**Lactose-binding lectin l-2 (ssl-2), Salmo salar**

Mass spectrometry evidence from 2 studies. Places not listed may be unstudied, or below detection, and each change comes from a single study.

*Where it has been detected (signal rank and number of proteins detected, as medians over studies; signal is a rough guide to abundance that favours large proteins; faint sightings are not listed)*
- blood plasma — no. 130 of 370 (1 study)
- pituitary gland — no. 4500 of 9400 (1 study)
- optic tectum — no. 5200 of 9400 (1 study)
- cerebellum — no. 6300 of 9300 (1 study)